== Large ribosomal subunit protein uL1 (rplA) in Pseudomonas putida [Q88QP4] ==

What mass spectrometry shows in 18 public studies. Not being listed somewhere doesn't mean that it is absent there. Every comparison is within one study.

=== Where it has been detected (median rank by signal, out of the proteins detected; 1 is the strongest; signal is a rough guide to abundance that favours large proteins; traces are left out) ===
- cultured cells [rank 20 of 2000 (17 studies, middle half 15 to 28)]

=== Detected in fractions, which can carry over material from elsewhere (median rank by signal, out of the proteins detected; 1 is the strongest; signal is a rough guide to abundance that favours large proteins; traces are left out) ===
- cultured cells, membranes [rank 36 of 2400 (1 study)]

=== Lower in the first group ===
- 2-aminoethylphosphonate as sole phosphorus source vs low phosphate, in membrane-enriched fraction of cultured Pseudomonas putida BIRD-1 ΔaepXVW mutant cells: 2.5x (n=3)
- CRISPRi of PP_0812, PP_0815 vs control strain, in Pseudomonas putida KT2440 isoprenol-producing CRISPRi strains: 1.8x (n=3)
- CRISPRi of PP_0812, PP_1769 vs control strain, in Pseudomonas putida KT2440 isoprenol-producing CRISPRi strains: 1.5x (n=3)
- CRISPRi of PP_0813, PP_0815, PP_1317 vs control strain, in Pseudomonas putida KT2440 isoprenol-producing CRISPRi strains: 1.6x (n=3)
- CRISPRi PP_0368+PP_0751+PP_0812+PP_0815 vs control strain, in Pseudomonas putida KT2440 CRISPRi strains engineered for isoprenol production: 1.6x (n=3)
- CRISPRi PP_0368+PP_0812+PP_0813+PP_0815 vs control strain, in Pseudomonas putida KT2440 CRISPRi strains engineered for isoprenol production: 1.5x (n=3)
- CRISPRi PP_0813+PP_0814+PP_0815 vs control strain, in Pseudomonas putida KT2440 CRISPRi strains engineered for isoprenol production: 1.9x (n=3)